== Homo sapiens TMBIM1 (Protein lifeguard 3) (entries 1 to 170 of 341) ==

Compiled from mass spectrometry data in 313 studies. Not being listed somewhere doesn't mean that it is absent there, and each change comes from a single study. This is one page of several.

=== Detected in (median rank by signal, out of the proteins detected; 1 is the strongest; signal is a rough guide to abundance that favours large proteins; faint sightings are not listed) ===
• blood [no. 220 of 3400 (1 study)]
• microglia [no. 820 of 7200 (1 study)]
• bile duct [no. 800 of 4600 (1 study)]
• monocyte-derived macrophages [no. 890 of 4300 (3 studies, 690 to 1300)]
• bronchial epithelial cells (Homo sapiens with Severe acute respiratory syndrome-related coronavirus) [no. 1100 of 5400 (1 study)]
• liver metastasis [no. 1200 of 7000 (1 study)]
• bronchial epithelial cells [no. 1100 of 5500 (1 study)]
• CD8+ T cell clones [no. 810 of 2800 (1 study)]
• macrophages [no. 940 of 3600 (2 studies, 600 to 1300)]
• infected red blood cells (Plasmodium falciparum with Homo sapiens) [no. 680 of 1900 (1 study)]
• red blood cells [no. 460 of 840 (1 study)]
• bronchial epithelial cells (Homo sapiens with Severe acute respiratory syndrome coronavirus 2) [no. 1200 of 5400 (1 study)]
• skin fibroblasts [no. 1100 of 4500 (4 studies, 910 to 2000)]
• platelets [no. 930 of 3100 (3 studies, 820 to 1400)]
• thoracic aorta [no. 1400 of 6800 (1 study)]
• skin organoid epidermis [no. 1500 of 7100 (1 study)]
• intestinal organoid monolayers (Homo sapiens with microbial community) [no. 1500 of 6300 (1 study)]
• fibroblasts [no. 1300 of 4700 (2 studies, 1000 to 1700)]
• glioblastoma [no. 1800 of 8300 (2 studies, 1700 to 1900)]
• keratinocytes [no. 1300 of 3900 (4 studies, 690 to 2100)]
• craniopharyngioma [no. 1500 of 5300 (1 study)]
• amniotic fluid cells [no. 1000 of 2200 (2 studies, 950 to 1100)]
• urine [no. 1100 of 2300 (4 studies, 700 to 1600)]
• epidermis [no. 1100 of 2200 (2 studies, 770 to 1400)]
• reticulocytes [no. 800 of 1200 (1 study)]
• 3D bone model [no. 1400 of 3300 (1 study)]
• thrombus [no. 840 of 1200 (1 study)]
• THP-1 macrophages [no. 1800 of 5600 (2 studies, 1700 to 1900)]
• epidermal keratinocytes [no. 1400 of 3400 (2 studies, 720 to 2200)]
• gingival fibroblasts (Homo sapiens with Human alphaherpesvirus 1) [no. 1800 of 5200 (1 study)]
• IMR-90 cells [no. 2200 of 7500 (1 study)]
• MEG-01 cells [no. 2200 of 7300 (2 studies, 2100 to 2300)]
• blood outgrowth endothelial cells [no. 2300 of 8300 (1 study)]
• hepatic stellate cells [no. 2000 of 6400 (1 study)]
• breast [no. 2200 of 7300 (1 study)]
• N/TERT-1 keratinocytes [no. 2100 of 6900 (1 study)]
• skin mast cells [no. 1400 of 2900 (1 study)]
• blood platelets [no. 1300 of 2600 (2 studies, 960 to 1700)]
• tear fluid [no. 1300 of 2400 (2 studies, 870 to 1700)]
• articular chondrocytes [no. 2200 of 7200 (1 study)]
• adipose tissue mast cells [no. 1400 of 3000 (1 study)]
• organotypic epidermis [no. 2200 of 6700 (1 study)]
• intermediate monocytes [no. 1700 of 4100 (1 study)]
• proximal tubular epithelial cells [no. 2200 of 6400 (1 study)]
• HGEK-16 gingival keratinocytes [no. 1500 of 3100 (1 study)]
• T cells [no. 2000 of 5100 (3 studies, 1400 to 2600)]
• H441 cells [no. 2500 of 7600 (3 studies, 2000 to 3300)]
• Calu-3 cells [no. 2400 of 7400 (2 studies, 2400 to 2500)]
• HGEK-16 gingival keratinocytes (Homo sapiens with Aggregatibacter aphrophilus with Aggregatibacter actinomycetemcomitans) [no. 1600 of 3300 (1 study)]
• bone marrow mesenchymal stromal cells [no. 2000 of 4800 (2 studies, 1000 to 2900)]
• liver endothelial cells [no. 2600 of 8400 (1 study)]
• CuFi-5 cells [no. 1700 of 3700 (1 study)]
• HGEK-16 gingival keratinocytes (Homo sapiens with Aggregatibacter aphrophilus) [no. 1700 of 3300 (1 study)]
• iPSC-derived macrophages [no. 2300 of 6100 (2 studies, 1900 to 2600)]
• neutrophils [no. 1700 of 3200 (1 study)]
• dermal fibroblasts [no. 2200 of 5700 (7 studies, 1300 to 5600)]
• EGI-1 cells [no. 2300 of 5800 (1 study)]
• kidney endothelial cells [no. 2700 of 8500 (1 study)]
• H460 cells [no. 2400 of 6500 (1 study)]
• HGEK-16 gingival keratinocytes (Homo sapiens with Aggregatibacter actinomycetemcomitans) [no. 1700 of 3300 (1 study)]
• Capan-2 cells [no. 2100 of 4900 (1 study)]
• valve interstitial cells [no. 2700 of 7600 (1 study)]
• RT-112 cells [no. 1600 of 2600 (1 study)]
• sperm [no. 2600 of 6800 (2 studies, 1600 to 3500)]
• cardiac fibroblasts [no. 1900 of 3900 (1 study)]
• Calu-3 cells (Homo sapiens with Severe acute respiratory syndrome coronavirus 2) [no. 2700 of 7500 (2 studies, 2200 to 3200)]
• synovial fibroblasts [no. 2400 of 6000 (1 study)]
• femoral artery [no. 1900 of 3600 (1 study)]
• hepatocyte-like cells [no. 1800 of 3300 (1 study)]
• esophageal epithelium [no. 1600 of 2500 (1 study)]
• blood neutrophils [no. 2000 of 3800 (7 studies, 600 to 2500)]
• lung endothelial cells [no. 3000 of 8500 (1 study)]
• olfactory mucosa [no. 1900 of 3300 (1 study)]
• MKN45 cells [no. 1600 of 2400 (1 study)]
• AML cells [no. 2600 of 6000 (1 study)]
• pancreas [no. 2700 of 6400 (1 study)]
• A431 cells [no. 2200 of 4400 (1 study)]
• iPSC-derived microglia [no. 2400 of 5000 (2 studies, 1100 to 3600)]
• myotubes [no. 2300 of 4800 (1 study)]
• exocrine pancreas [no. 2600 of 5800 (2 studies, 2400 to 2700)]
• brown adipocytes [no. 1900 of 3100 (1 study)]
• uterine fluid [no. 1700 of 2400 (1 study)]
• cardiac endothelial cells [no. 3100 of 8400 (1 study)]
• aortic endothelial cells [no. 3200 of 8600 (1 study)]
• pancreatic ductal adenocarcinoma xenograft (Homo sapiens with Mus musculus) [no. 1800 of 2800 (1 study)]
• hepatocyte spheroids [no. 1900 of 3200 (1 study)]
• jejunal enteroids [no. 2800 of 6700 (1 study)]
• transplanted colon organoids [no. 2800 of 6700 (1 study)]
• K562 cells [no. 2700 of 6200 (9 studies, middle half 2500 to 4100)]
• A549-ACE2 cells (Homo sapiens with Severe acute respiratory syndrome-related coronavirus) [no. 2600 of 5700 (1 study)]
• H1299 cells [no. 3000 of 7500 (2 studies, 2000 to 4000)]
• MIA PaCa-2 cells [no. 3100 of 7700 (2 studies)]
• hepatocytes [no. 2400 of 4500 (1 study)]
• endothelial colony forming cells [no. 3300 of 8300 (1 study)]
• HUVEC [no. 3300 of 8500 (1 study)]
• lung [no. 3100 of 7300 (2 studies, 2000 to 4100)]
• A549-ACE2 cells (Homo sapiens with Severe acute respiratory syndrome coronavirus 2) [no. 2700 of 5700 (1 study)]
• A549-ACE2 cells [no. 2800 of 5700 (1 study)]
• SK-HEP-1 cells [no. 2200 of 3600 (1 study)]
• NCI-H2030 cells [no. 2900 of 6200 (1 study)]
• metastatic pancreatic ductal adenocarcinoma tumor [no. 3100 of 7000 (1 study)]
• hematopoietic stem cells [no. 2200 of 3500 (1 study)]
• Caco-2 cells (Homo sapiens with Severe acute respiratory syndrome coronavirus 2) [no. 3200 of 7400 (1 study)]
• brain endothelial cells [no. 3400 of 8500 (1 study)]
• MCF10A cells [no. 3200 of 7300 (4 studies, 660 to 4000)]
• ABC-1 cells [no. 2200 of 3300 (1 study)]
• trophoblast stem cells [no. 2800 of 5200 (2 studies, 2500 to 3000)]
• bronchoalveolar lavage fluid [no. 2200 of 3200 (2 studies, 1200 to 3200)]
• patient-derived tumoroids [no. 3100 of 6600 (1 study)]
• low-density neutrophils [no. 2100 of 3100 (1 study)]
• Caco-2 cells [no. 3100 of 6300 (2 studies, 3000 to 3200)]
• peripheral blood mononuclear cells [no. 3200 of 6600 (1 study)]
• Hs 578T cells [no. 3000 of 5800 (1 study)]
• brainstem [no. 2500 of 4000 (1 study)]
• cholangiocytes [no. 3400 of 7500 (1 study)]
• HBEC3-KT cells [no. 2700 of 4600 (1 study)]
• HepAD38 cells [no. 2600 of 4400 (1 study)]
• bladder cancer cell lines [no. 2700 of 4900 (1 study)]
• kidney tubular epithelial cells [no. 3800 of 9200 (1 study)]
• NCI-H292 cells [no. 3000 of 6000 (1 study)]
• HepG2 cells [no. 3500 of 7700 (13 studies, middle half 2300 to 4000)]
• Tig120 fibroblasts [no. 2300 of 3500 (1 study)]
• LPS141 cells [no. 3200 of 6600 (1 study)]
• U-87 MG cells [no. 3500 of 7900 (2 studies, 2400 to 4700)]
• intracellular in epithelial cells (Pseudomonas aeruginosa with Homo sapiens) [no. 2600 of 4200 (1 study)]
• liver [no. 2900 of 4800 (6 studies, 1400 to 3500)]
• KM12 cells [no. 3500 of 6700 (1 study)]
• MDA-MB-231 cells [no. 3600 of 7000 (5 studies, 2300 to 4600)]
• carotid atherosclerotic plaque [no. 2900 of 4400 (1 study)]
• pericytes [no. 3500 of 6500 (1 study)]
• MDA-MB-468 cells [no. 4500 of 11000 (1 study)]
• HaCaT cells [no. 4100 of 9000 (2 studies, 4000 to 4200)]
• ovarian carcinoma [no. 2900 of 4400 (1 study)]
• liver sinusoidal endothelial cells [no. 3600 of 6800 (1 study)]
• colorectal tumor [no. 4400 of 10000 (1 study)]
• PSN1 cells [no. 4200 of 8900 (1 study)]
• SK-MEL-2 cells [no. 3600 of 6600 (1 study)]
• pericytes (Homo sapiens with Severe acute respiratory syndrome coronavirus 2) [no. 3600 of 6500 (1 study)]
• CD4+ T cells [no. 3900 of 7700 (2 studies, 3300 to 4500)]
• BT-20 cells [no. 4000 of 8100 (1 study)]
• HCT116 cells [no. 4000 of 7900 (6 studies, 2800 to 6700)]
• pericytes (Homo sapiens with Human immunodeficiency virus 1 with Severe acute respiratory syndrome coronavirus 2) [no. 3600 of 6500 (1 study)]
• SK-OV-3 cells [no. 3200 of 4900 (1 study)]
• pancreatic duct-like organoids [no. 3000 of 4200 (1 study)]
• trophectoderm-like cells [no. 4300 of 8600 (1 study)]
• A549 cells [no. 4000 of 7700 (6 studies, 1400 to 5100)]
• colon organoids [no. 4000 of 7500 (1 study)]
• KURAMOCHI cells [no. 3300 of 5100 (1 study)]
• CaOV3 cells [no. 3300 of 5000 (1 study)]
• pancreatic islets [no. 3900 of 6900 (1 study)]
• CD4+ CAR-T cells [no. 3300 of 5100 (1 study)]
• Huh7 cells [no. 4100 of 7600 (7 studies, 1800 to 4700)]
• ovarian tumor [no. 4100 of 7700 (2 studies, 4000 to 4200)]
• SK-MEL-28 cells [no. 4900 of 11000 (1 study)]
• granulosa cells [no. 3200 of 4600 (1 study)]
• leukemic stem/progenitor cells [no. 4200 of 7800 (1 study)]
• primary hepatocytes [no. 3500 of 5400 (2 studies, 3100 to 3900)]
• skin tumor [no. 3800 of 6500 (1 study)]
• OE33 cells [no. 3500 of 5500 (1 study)]
• HT-29 cells [no. 4600 of 9100 (3 studies, 4500 to 4900)]
• AC16 cells [no. 3900 of 6500 (2 studies, 3500 to 4200)]
• HPAF-II cells [no. 3400 of 4900 (1 study)]
• melanoma cells [no. 3800 of 6100 (2 studies, 2400 to 5200)]
• HCCLM3 cells [no. 3800 of 5800 (1 study)]
• jejunal mucosa [no. 4000 of 6400 (1 study)]
• K029A cells [no. 4100 of 6600 (1 study)]
• SU.86.86 cells [no. 4500 of 7900 (1 study)]
• lung tumor [no. 4100 of 6800 (2 studies, 3900 to 4400)]
• Huh7 cells (Homo sapiens with SARS coronavirus) [no. 4000 of 6500 (1 study)]
• jejunal enterocytes [no. 4000 of 6200 (1 study)]